## Polar metabolites in Chinese hamster ovary cells on day 3 of suspension batch culture

Chinese hamster ovary (CHO) cells, the standard host for producing therapeutic proteins, were grown in suspension batch culture in HyCell medium. They were sampled on the third day of culture. Cell extracts were analysed by hydrophilic interaction liquid chromatography–mass spectrometry in negative ion mode, which favours charged polar metabolites such as nucleotides, sugar phosphates and organic acids. The measurements were collected to help set parameters for a metabolic model of CHO cells.

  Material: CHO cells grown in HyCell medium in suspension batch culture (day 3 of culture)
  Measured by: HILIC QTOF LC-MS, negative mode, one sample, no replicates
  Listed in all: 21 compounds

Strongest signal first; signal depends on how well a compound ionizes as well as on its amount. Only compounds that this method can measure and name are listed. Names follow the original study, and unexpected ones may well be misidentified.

| Rank | Compound |
| --- | --- |
| 1 | UDP-N-acetylglucosamine |
| 2 | UMP |
| 3 | Glutathione |
| 4 | UDP-glucose |
| 5 | Oleic acid |
| 6 | Glutamic acid |
| 7 | Palmitic acid |
| 8 | Glucose |
| 9 | Aspartic acid |
| 10 | CMP |
| 11 | GMP |
| 12 | Stearic acid |
| 13 | Glutathione disulfide |
| 14 | Phosphoserine |
| 15 | UDP-glucuronic acid |
| 16 | Gluconic acid |
| 17 | UTP |
| 18 | Pantothenic acid |
| 19 | N-Acetylglucosamine 1-phosphate |
| 20 | GDP |
| 21 | UDP |

Nucleotide sugars rank high: UDP-N-acetylglucosamine and UDP-glucose are donors for protein glycosylation, which is central to recombinant glycoprotein production, and UDP-glucose also feeds glycogen synthesis. Reduced glutathione is well above its disulfide, as expected in healthy, growing cells.